## EIF5A2 (Eukaryotic translation initiation factor 5A) in Equus caballus

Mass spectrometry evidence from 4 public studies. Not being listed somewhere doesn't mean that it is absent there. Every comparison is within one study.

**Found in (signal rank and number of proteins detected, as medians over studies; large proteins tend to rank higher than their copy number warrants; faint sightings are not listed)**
- endometrium — #120 of 2000 (1 study)
- superficial digital flexor tendon — #460 of 4600 (1 study)
- common digital extensor tendon — #440 of 3800 (1 study)
- deep digital flexor tendon — #600 of 3900 (1 study)
- dental pulp — #460 of 880 (1 study)
- articular cartilage — #1700 of 3000 (1 study)